## tbca (Tubulin-specific chaperone A) in Danio rerio [Q7ZV25]

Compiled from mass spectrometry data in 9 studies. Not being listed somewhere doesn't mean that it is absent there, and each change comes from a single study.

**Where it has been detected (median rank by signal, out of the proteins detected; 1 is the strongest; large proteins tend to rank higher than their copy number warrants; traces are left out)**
liver | no. 760 of 5200 (1 study)
embryo | no. 820 of 3800 (1 study)
endothelial cells | no. 610 of 2000 (1 study)
atrium | no. 1300 of 5300 (1 study)
ventricle | no. 1300 of 5000 (1 study)
eye | no. 980 of 2700 (1 study)
sperm | no. 1400 of 4700 (1 study)
heart atrium | no. 580 of 830 (1 study)
larval trunk | no. 3400 of 5700 (1 study)
PAC2 cells | no. 4200 of 6400 (1 study)